**PC 16:0_24:1**

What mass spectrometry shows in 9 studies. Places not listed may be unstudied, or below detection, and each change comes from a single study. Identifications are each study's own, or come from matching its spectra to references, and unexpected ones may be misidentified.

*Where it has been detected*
• MIA PaCa-2 cells (Homo sapiens)  2 studies
• Abram cells (Canis lupus familiaris)  1 study
• Angus cells (Canis lupus familiaris)  1 study
• Bliley cells (Canis lupus familiaris)  1 study
• C2 cells (Canis lupus familiaris)  1 study
• CML10C2 cells (Canis lupus familiaris)  1 study
• CML6M cells (Canis lupus familiaris)  1 study
• CMT12 cells (Canis lupus familiaris)  1 study
• CMT27 cells (Canis lupus familiaris)  1 study
• CTAC cells (Canis lupus familiaris)  1 study
• Cindy-HSA cells (Canis lupus familiaris)  1 study
• D17 cells (Canis lupus familiaris)  1 study
• DH82 cells (Canis lupus familiaris)  1 study
• Den-HSA cells (Canis lupus familiaris)  1 study
• Gracie cells (Canis lupus familiaris)  1 study
• HMPOS cells (Canis lupus familiaris)  1 study
• Jones cells (Canis lupus familiaris)  1 study
• Kinsey cells (Canis lupus familiaris)  1 study
• McKinley cells (Canis lupus familiaris)  1 study
• Moresco cells (Canis lupus familiaris)  1 study
• Nike cells (Canis lupus familiaris)  1 study
• OS24 cells (Canis lupus familiaris)  1 study
• OSA8 cells (Canis lupus familiaris)  1 study
• PARKS cells (Canis lupus familiaris)  1 study
• SB cells (Canis lupus familiaris)  1 study
• STSA-1 cells (Canis lupus familiaris)  1 study
• Tyler1 cells (Canis lupus familiaris)  1 study
• Tyler2 cells (Canis lupus familiaris)  1 study
• Yamane cells (Canis lupus familiaris)  1 study
• skeletal muscle (Danio rerio)  1 study
• dedifferentiated liposarcoma cells (Homo sapiens)  1 study
• A375 cells (Homo sapiens)  1 study
• A549 cells (Homo sapiens)  1 study
• A549 cells (Homo sapiens with Rickettsia parkeri)  1 study
• RCC4 cells (Homo sapiens)  1 study
• liver (Mus musculus)  1 study

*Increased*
• ranolazine vs no ranolazine, in vemurafenib-resistant cells [human A375 melanoma cells]: 3.7× (n=4)

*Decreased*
• vemurafenib-resistant vs parental [human A375 melanoma cells]: 3.1× (n=4)